CDC7 (Cell division cycle 7-related protein kinase) in Homo sapiens [O00311]

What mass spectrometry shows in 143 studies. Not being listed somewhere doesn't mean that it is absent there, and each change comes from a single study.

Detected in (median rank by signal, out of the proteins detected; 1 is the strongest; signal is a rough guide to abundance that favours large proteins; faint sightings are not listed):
* chorionic villi	#670 of 1500 (1 study)
* blastocyst	#1300 of 5800 (1 study)
* D283 Med cells	#3200 of 9600 (1 study)
* embryoid bodies	#2800 of 7200 (1 study)
* MAST109 cells	#3700 of 8700 (1 study)
* embryonic stem cells	#3800 of 9000 (3 studies, 2600 to 4100)
* Ramos cells	#3400 of 6800 (1 study)
* 1321N1 cells	#4300 of 11000 (1 study)
* LNCaP AI cells	#3500 of 6700 (1 study)
* U937 cells	#3700 of 7300 (1 study)
* NALM-6 cells	#3900 of 8100 (1 study)
* stem cell-derived cerebral organoids	#3400 of 5600 (1 study)
* foreskin fibroblasts	#4400 of 9000 (1 study)
* 293T cells (Homo sapiens with Severe acute respiratory syndrome coronavirus 2)	#4100 of 7600 (1 study)
* 293T cells	#4200 of 7600 (1 study)
* T-REx-293 cells	#4500 of 8900 (1 study)
* hESC-derived organoids	#4100 of 7200 (1 study)
* neural progenitor cells	#4200 of 7500 (2 studies, 3800 to 4500)
* T-ALL cells	#4200 of 7500 (1 study)
* HEK293T cells	#4200 of 7400 (15 studies, middle half 3300 to 4900)
* Huh7 cells	#4800 of 9800 (3 studies, 4600 to 6500)
* induced pluripotent stem cells	#4300 of 7800 (9 studies, middle half 3900 to 4900)
* OCI-Ly1 cells	#4400 of 7900 (1 study)
* HL-60 cells	#3800 of 5900 (1 study)
* RKO cells	#4300 of 7100 (2 studies, 3400 to 5100)
* NCI-H660 cells	#5000 of 9500 (1 study)
* HCT116 cells	#5100 of 9900 (2 studies, 4800 to 5400)
* HaCaT cells	#4200 of 6600 (1 study)
* HT-29 cells	#4300 of 6800 (1 study)
* Huh7 cells (Homo sapiens with Severe acute respiratory syndrome coronavirus 2)	#4600 of 7600 (1 study)
* SW480 cells	#4900 of 8800 (2 studies, 4100 to 5800)
* K562 cells	#4600 of 7500 (11 studies, middle half 3900 to 4800)
* A431 cells	#4700 of 7900 (1 study)
* HEK293 cells	#4800 of 8200 (13 studies, middle half 2600 to 5300)
* U1 cells (Homo sapiens with Human immunodeficiency virus 1)	#4300 of 6400 (1 study)
* U2OS cells	#4900 of 8000 (3 studies, 4700 to 5600)
* Flp-In 293 cells	#4800 of 7700 (1 study)
* HAP1 cells	#4700 of 7400 (6 studies, 3600 to 5200)
* MDA-MB-468 cells	#5700 of 11000 (1 study)
* K029A cells	#4400 of 6300 (1 study)
* SH-SY5Y cells	#5400 of 9500 (2 studies, 5200 to 5600)
* Mast97 cells	#5200 of 8700 (1 study)
* Jurkat cells	#5100 of 8400 (3 studies, 4000 to 5600)
* PANC-1 cells	#5000 of 7800 (1 study)
* RC-K8 cells	#5000 of 7800 (1 study)
* LNCaP cells	#5400 of 8800 (1 study)
* A2780 cells	#5000 of 7300 (1 study)
* trophectoderm-like cells	#5500 of 8600 (1 study)
* cancer cell lines	#5100 of 7300 (1 study)
* SK-MEL-28 cells	#6200 of 11000 (1 study)
* KYSE-270 cells	#5400 of 8300 (1 study)
* HEK293 Flp-In cells	#5500 of 8400 (1 study)
* Merkel cell carcinoma xenograft tumor (Homo sapiens with Mus musculus)	#6200 of 11000 (1 study)
* HMC3 cells	#5500 of 8200 (1 study)
* MCF7 cells	#5700 of 8600 (1 study)
* LS180 cells	#6500 of 11000 (1 study)
* A375 cells	#6000 of 9000 (1 study)
* lymphoma cell lines	#6200 of 9100 (1 study)

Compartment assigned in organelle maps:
* nucleus	U2OS cells, NCI-H1568 cells, NCI-H1975 cells, NCI-H2009 cells, NCI-H727 cells, HEK293 cells

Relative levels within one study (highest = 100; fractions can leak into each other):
* bone cancer cell lines 100, biliary tract cancer cell lines 90, soft tissue cancer cell lines 74, haematopoietic and lymphoid cancer cell lines 70, down to thyroid cancer cells 26
* HCC38 cells 100, CAL-51 cells 86, SUM149PT cells 59, HCC1143 cells 48, down to T47D cells 29
* induced pluripotent stem cells 100, embryoid bodies 90, foreskin fibroblasts 11
* induced pluripotent stem cells 100, RKO cells 51, HT-29 cells 35
* HEK293T cells 100, Jurkat cells 46, SK-N-AS cells 25, CAL-33 cells 19
* HEK293T cells 100, HCT116 cells 45, U2OS cells 37, RPE1 cells 20

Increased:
* FACS-purified hCD45+ hCD33+ leukemic blasts from acute myeloid leukemia | second-passage xenograft vs primary sample | quantified only in Xenograft P2 (n=5)
* primary B cells isolated from human peripheral blood and cultured | EBV infection (2 days) vs uninfected | 1.9x (n=3)
* primary B cells isolated from human peripheral blood and cultured | EBV infection (4 days) vs uninfected | 9.1x (n=3)
* primary B cells isolated from human peripheral blood and cultured | EBV infection (7 days) vs uninfected | 9.5x (n=3)
* primary B cells isolated from human peripheral blood and cultured | EBV infection (14 days) vs uninfected | 9.8x (n=3)
* primary B cells isolated from human peripheral blood and cultured | EBV infection (28 days) vs uninfected | 8x (n=3)
* human HCT-116 colon cancer cells | CB039 (24 h) vs DMSO | 1.5x (n=4)
* human HCT116 cells | indisulam (24 h) vs DMSO | 1.8x (n=6)
* crude chromatin fraction of human HEK293 cells | heat shock vs control | 2.6x (n=3)
* crude chromatin fraction of human HEK293 cells | heat shock followed by recovery vs control | 3.9x (n=3)
* human HEK293T cells | MLN4924 (2 µM, 24 h) vs DMSO | 1.6x (n=3)
* human HEK293T cells | MG132 vs DMSO in cysteine-free medium | 1.6x (n=4)
* human HMC3 microglial cells | narciclasine (24 h) vs DMSO | 1.8x (n=3)
* human hTERT-RPE-1 cells synchronised with palbociclib | 10 h (G2) vs 0 h after release from palbociclib arrest | 1.4x (n=2)
* human hTERT-RPE-1 cells synchronised with palbociclib | 15 h (M/early G1) vs 0 h after release from palbociclib arrest | 1.4x (n=2)
* human induced pluripotent stem cells 201B7 vs human dermal fibroblasts HDF1388 in culture | iPSC 201B7 vs parental dermal fibroblasts | quantified only in iPSC (n=3)
* early-stage non-small cell lung cancer tumours | squamous cell carcinoma vs adenocarcinoma | 1.6x (n=32)
* early-stage non-small cell lung cancer tumours | large cell carcinoma vs adenocarcinoma | 1.8x (n=22)
* early-stage non-small cell lung cancer tumours | large cell neuroendocrine carcinoma vs adenocarcinoma | 2.9x (n=10)
* human MEL202 uveal melanoma cells with SF3B1 R625G mutation | talazoparib (50 nM, 48 h) vs DMSO | 1.5x (n=3)
* human MIA PaCa-2 pancreatic cancer cells | JPH203 plus MK-2206 vs JPH203 alone | 1.4x (n=3)
* human PaTu-8902 pancreatic cancer cells | 500 nM brequinar (24 h) vs DMSO | 1.3x (n=3)
* human PaTu-8902 pancreatic cancer cells | 500 nM brequinar (7 days) vs DMSO | 1.4x (n=3)
* human PaTu-8902 pancreatic cancer cells | 5 uM brequinar (7 days) vs DMSO | 1.3x (n=3)
* human PSN1 pancreatic cancer cells | JNJ-64619178 plus indisulam (96 h) vs DMSO | 1.6x (n=8)
* human SK-N-BE2 neuroblastoma cells | VZV infection (22 h) vs uninfected | 1.9x (n=4)
* human SK-N-BE2 neuroblastoma cells | VZV infection (30 h) vs uninfected | 2x (n=4)
* human SK-N-BE2 neuroblastoma cells expressing Cas9 | MPP8 knockout vs non-targeting control | 1.6x (n=3)

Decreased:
* human A375 melanoma cells | riboflavin-deficient vs 1 µM riboflavin medium, 144 h | 2.2x (n=5)
* human A431 epidermoid carcinoma cells | gefitinib (24 h) vs untreated, both with control siRNA | 1.4x (n=3)
* human A431 epidermoid carcinoma cells | gefitinib (48 h) vs untreated, both with control siRNA | 1.7x (n=3)
* human A431 epidermoid carcinoma cells | gefitinib (48 h) vs untreated, both with BCL6 siRNA | 1.5x (n=3)
* 10-week cortical organoids differentiated from human induced pluripotent stem cells vs human induced pluripotent stem cells (UCLiOO017-A-1 line) | cortical organoids (IDMA medium) vs undifferentiated iPSCs | quantified only in iPSC (n=3)
* embryoid bodies differentiated from human HS980 embryonic stem cells vs human HS980 embryonic stem cells | embryoid body differentiation vs undifferentiated stem cells | 1.5x (n=3)
* human HCC827 lung adenocarcinoma cells | gefitinib-resistant HCC827/GR vs parental HCC827 | quantified only in HCC827 parental (n=3)
* human HCT116 cells with auxin-inducible degron-tagged UPF1 | auxin-induced UPF1 depletion (18 h) vs DMSO | 1.8x (n=5)
* human HCT116 cells with auxin-inducible degron-tagged UPF1 | auxin-induced UPF1 depletion (24 h) vs DMSO | 1.7x (n=4)
* human HEK293T cells | chronic heat stress 39 °C for 1 day vs 37 °C, Hsp90β knockout | 1.5x (n=3)
* human HEK293T cells | chronic heat stress 39 °C for 4 days vs 37 °C, Hsp90β knockout | 1.6x (n=3)
* human HEK293T cells | DMAC1 knockout vs wild type | quantified only in wild type (n=3)
* human HT-1080 fibrosarcoma cells | RSL3 vs vehicle (DMSO) | 1.4x (n=3)
* human HT-1080 cells | PSTK knockout vs wild type, both treated with BSO | 2.5x (n=5)
* human HT29 colorectal cancer cells | PHD2 and GSTP1 double knockout vs control | 2x (n=3)
* proliferative early-passage human IMR90 lung fibroblasts | DMAG-17 (3 days) vs untreated | 1.7x (n=3)
* proliferative early-passage human IMR90 lung fibroblasts | serum starvation (0.01% FBS, 1 day) vs complete medium | quantified only in untreated (n=3)
* proliferative early-passage human IMR90 lung fibroblasts | hydrogen peroxide (2 h, lysed 24 h later) vs untreated | quantified only in untreated (n=3)
* human IMR90 lung fibroblasts | replicative senescent vs proliferative cells | 1.7x (n=4)
* human IMR90 lung fibroblasts | replicative senescence vs proliferative | quantified only in Proliferative (n=4)
* induced hepatocytes differentiated from human iPSCs in culture vs human induced pluripotent stem cells | induced hepatocytes vs iPSCs, both control | quantified only in iPSC control (n=5)
* human hiPSC-derived Ngn2-induced neurons vs human hiPSCs | Ngn2-induced neurons (18 days) vs hiPSCs | 9.2x (n=2)
* H9 human embryonic stem cells differentiating into induced neurons by NGN2 induction | day 1 vs day 0 of neuronal differentiation | 1.6x (n=2)
* H9 human embryonic stem cells differentiating into induced neurons by NGN2 induction | day 2 vs day 0 of neuronal differentiation | 1.9x (n=2)
* H9 human embryonic stem cells differentiating into induced neurons by NGN2 induction | day 4 vs day 0 of neuronal differentiation | 3x (n=2)
* H9 human embryonic stem cells differentiating into induced neurons by NGN2 induction | day 6 vs day 0 of neuronal differentiation | 2.9x (n=2); this study has 3 more such comparisons
* human iPSC-derived cells carrying doxycycline-inducible NGN2, cultured feeder-free | day 7 of neuronal induction vs undifferentiated iPSCs | quantified only in iPSC (n=3)
* human induced pluripotent stem cells differentiated into keratinocytes in culture | day 17 of differentiation vs day 0 | quantified only in Day 0 (n=5)
* human KOLF2.1J iPSCs differentiated into neurons in culture | day 3 of neuronal differentiation vs undifferentiated iPSCs | 1.8x (n=5)
* human KOLF2.1J iPSCs differentiated into neurons in culture | day 10 of neuronal differentiation vs undifferentiated iPSCs | quantified only in day 0 (n=5)
* human KOLF2.1J iPSCs differentiated into neurons in culture | day 14 of neuronal differentiation vs undifferentiated iPSCs | quantified only in day 0 (n=5)
* human KOLF2.1J iPSCs differentiated into neurons in culture | day 21 of neuronal differentiation vs undifferentiated iPSCs | quantified only in day 0 (n=5)
* human NGN3-inducible iPSC-derived neurons (NGN3m line) differentiated in culture | day 3 vs day 0 of doxycycline-induced NGN3 differentiation | 2.8x (n=3)
* human NGN3-inducible iPSC-derived neurons (NGN3m line) differentiated in culture | day 5 vs day 0 of doxycycline-induced NGN3 differentiation | quantified only in Day 0 (n=3)
* human NGN3-inducible iPSC-derived neurons (NGN3m line) differentiated in culture | day 5 vs day 3 of doxycycline-induced NGN3 differentiation | quantified only in Day 3 (n=3)
* human Ff-I01 iPSCs differentiated into hepatocyte-like cells in 2D culture | day 4 of differentiation vs day 0 iPSCs | 2.5x (n=2)
* human Ff-I01 iPSCs differentiated into hepatocyte-like cells in 2D culture | day 7 of differentiation vs day 0 iPSCs | 2.2x (n=3)
* human Ff-I01 iPSCs differentiated into hepatocyte-like cells in 2D culture | day 9 of differentiation vs day 0 iPSCs | 2.3x (n=3)
* human Ff-I01 iPSCs differentiated into hepatocyte-like cells in 2D culture | day 11 of differentiation vs day 0 iPSCs | 3.1x (n=3); this study has 3 more such comparisons
* chronically BRAF-inhibitor adapted human K029A melanoma cells | pitavastatin (24 h) vs DMSO, in LacZ-expressing cells | 1.8x (n=3)
* NP-40-soluble proteins of human K562 cells | heat shock (0 h recovery) vs mock shock | 2x (n=3)
* NP-40-soluble proteins of human K562 cells | heat shock (1 h recovery) vs mock shock | 2.1x (n=3)
* NP-40-soluble proteins of human K562 cells | heat shock (2 h recovery) vs mock shock | 2x (n=3)
* NP-40-soluble proteins of human K562 cells | heat shock (3 h recovery) vs mock shock | 1.9x (n=3)
* human MDA-MB-231 breast cancer cells | CD44 siRNA knockdown vs control | 1.5x (n=3)
* human MDA-MB-231 breast cancer cells | palbociclib (7 days) vs DMSO, in serum-containing medium | 3.3x (n=2)
* human MDA-MB-231 breast cancer cells | palbociclib (7 days) vs DMSO, serum-free medium for the last 24 h | 2.6x (n=3)
* human MIA PaCa-2 pancreatic cancer cells | JPH203 vs untreated | 1.4x (n=3)
* human MM.1S multiple myeloma cells | palbociclib (24 h) vs DMSO | 1.8x (n=2)
* human MM.1S multiple myeloma cells | YKL-06-102 (24 h) vs DMSO | 1.7x (n=2)
* human MM.1S multiple myeloma cells | E14 (1 µM, 18 h) vs DMSO | 1.8x (n=4)
* human NCI-H1944 lung adenocarcinoma cells | IFN-γ (48 h) vs no IFN-γ, both with PTP4A1 siRNA | 1.7x (n=3)
* human OMM2.5 uveal melanoma cells expressing Cas9 with a doxycycline-inducible CDS2 sgRNA | doxycycline-induced CDS2 knockout vs DMSO vehicle | 1.8x (n=3)
* human PANC-1 pancreatic cancer cells | PRLX-93936 (500 nM, 10 h) vs DMSO | 1.5x (n=3)
* human PANC-1 pancreatic cancer cells | RMC-7977 (168 h) vs DMSO | 1.8x (n=3)
* human PaTu-8988T pancreatic cancer cells | 5 uM brequinar (24 h) vs DMSO | 1.7x (n=3)
* human SH-SY5Y neuroblastoma cells | FT671 vs DMSO, undifferentiated | 3.6x (n=3)
* human SH-SY5Y neuroblastoma cells | differentiation for 10 days vs undifferentiated, wild type | quantified only in WT undifferentiated (n=3)
* human SK-MEL-2 melanoma cells | CDS2 knockout vs control sgRNA | 2.2x (n=4)
* human pluripotent stem cells differentiating into cerebral organoids | 8 days vs 0 min of differentiation | 1.4x (n=4)
* human SW1222 colorectal cancer cells | hypoxia vs normoxia, both at pH 6.4 | 3.2x (n=3)
* human SW1222 colorectal cancer cells | acidic pH 6.4 vs pH 7.4, both in hypoxia | 3x (n=3)

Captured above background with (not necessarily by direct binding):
* anti-FLAG pull-downs from human 293FT cells | FLAG-SPSB1 pull-down vs empty vector pull-down | quantified only in SPSB1 bait (n=4)
* anti-FLAG pull-downs from human Flp-In T-REx HEK293 cells inducibly expressing V5-FLAG-tagged GCase or empty vector | wild-type GCase pull-down vs empty vector control | 5x (n=2)
* anti-FLAG pull-downs from human Flp-In T-REx HEK293 cells inducibly expressing V5-FLAG-tagged GCase or empty vector | E326K GCase pull-down vs empty vector control | 5x (n=2)
* anti-FLAG pull-downs from human Flp-In T-REx HEK293 cells inducibly expressing V5-FLAG-tagged GCase or empty vector | L444P GCase pull-down vs empty vector control | 5.8x (n=2)
* anti-FLAG pull-downs from human HEK293T cells | FLAG-SCRIB pull-down vs control pull-down | quantified only in SCRIB bait (n=9)
* anti-GFP pull-downs from human HEK293T cells transiently expressing GFP-fusion proteins | GFP-TRIB2 pull-down vs GFP alone | 16x (n=3)
* streptavidin pull-downs of biotinylated proteins from human RKO cells expressing TurboID-TRIM52 vs streptavidin pull-downs of biotinylated proteins from human RKO cells expressing TurboID-EGFP | TurboID-TRIM52 pull-down vs TurboID-EGFP pull-down, both with epoxomicin | 15x (n=3)

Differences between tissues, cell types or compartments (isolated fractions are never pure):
* Homo sapiens | fibroblasts vs iPSCs | 9.3x lower (n=3)
* Homo sapiens | HLE cells vs PH5CH hepatocytes | 1.8x higher (n=3)
* Homo sapiens | HT-29 cells vs iPSCs | 2.8x lower (n=3)
* Homo sapiens | RKO cells vs iPSCs | 1.9x lower (n=3)

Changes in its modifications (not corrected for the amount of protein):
* S27 phosphorylation (O00311): human BL-2 Burkitt lymphoma cells | 30 min anti-IgM stimulation vs unstimulated, both with DMSO solvent | 2x lower (n=2)
* S27 phosphorylation (O00311): human HaCaT cells | 10% serum (10 min) vs untreated | 3.1x lower (n=4)
* S27 phosphorylation (O00311): human pluripotent stem cells differentiating into cerebral organoids | 8 days vs 0 min of differentiation | 1.6x lower (n=4)
* S4 phosphorylation (O00311): human DLD-1 cells | 10% serum (10 min) vs untreated | 2.1x lower (n=4)
* T503 phosphorylation (O00311): human MIA PaCa-2 cells | 10% serum (10 min) vs untreated | 2.8x lower (n=4)